Mouse spleen metabolites after 9 Gy gamma irradiation versus no irradiation, saline-infused mice

Saline-infused control mice from an iron-overload study received either no radiation or 9 Gy of caesium-137 gamma rays split into two doses three hours apart. Spleens were harvested four days later for LC-MS metabolomics. The spleen loses much of its lymphoid population after doses of this size.

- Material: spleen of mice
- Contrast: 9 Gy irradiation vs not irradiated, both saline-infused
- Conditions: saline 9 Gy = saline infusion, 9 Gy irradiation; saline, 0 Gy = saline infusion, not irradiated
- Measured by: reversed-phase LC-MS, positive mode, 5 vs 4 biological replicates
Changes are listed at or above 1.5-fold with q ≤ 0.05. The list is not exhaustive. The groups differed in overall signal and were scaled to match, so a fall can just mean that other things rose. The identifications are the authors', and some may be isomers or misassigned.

Of 100 compounds compared, 16 were higher and 15 lower in “saline 9 Gy” than in “saline, 0 Gy”.

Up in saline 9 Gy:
- gamma-Glutamylalanine — 3×, 5/5 agree
- Cystine — 2.4×, 5/5 agree
- Kynurenine — 2.3×, 5/5 agree
- Indole — 2.1×, 5/5 agree
- Histidine — 2.1×, 5/5 agree
- Allantoic acid — 2.1×, 5/5 agree
- Phenylalanine — 2×, 5/5 agree
- Tryptophan — 1.9×, 5/5 agree
- Indolepyruvic acid — 1.9×, 5/5 agree
- gamma-Glutamylcysteine — 1.8×, 5/5 agree
- Lysine — 1.8×, 5/5 agree
- Isoleucine — 1.8×, 5/5 agree
- Ornithine — 1.7×, 5/5 agree
- N-Acetylglucosamine — 1.7×, 5/5 agree
- Dopamine — 1.5×, 5/5 agree
- Serine — 1.5×, 5/5 agree

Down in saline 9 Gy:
- Cytosine — 5.6×, 5/5 agree
- Dimethylglycine — 4.7×, 5/5 agree
- Aspartic acid — 3.7×, 5/5 agree
- Cytidine — 3.5×, 5/5 agree
- Hypoxanthine — 3.3×, 5/5 agree
- Carnitine — 3.2×, 5/5 agree
- Glutamic acid — 3.1×, 5/5 agree
- CAR 4:0 — 3.1×, 5/5 agree
- Acetylcholine — 2.8×, 5/5 agree
- Phosphoserine — 2.3×, 5/5 agree
- CAR 6:0 — 2.3×, 5/5 agree
- 5'-Methylthioadenosine — 2.2×, 5/5 agree
- CAR 2:0 — 2×, 5/5 agree
- CAR 8:0 — 2×, 5/5 agree
- Cysteinylglycine — 1.9×, 5/5 agree

Several essential amino acids (phenylalanine, isoleucine, lysine, histidine) rise along with tryptophan and its products kynurenine, indole and indolepyruvic acid. Nucleobase and nucleoside signals (cytosine, cytidine, hypoxanthine), aspartate, glutamate and carnitines fall, consistent with reduced cellularity.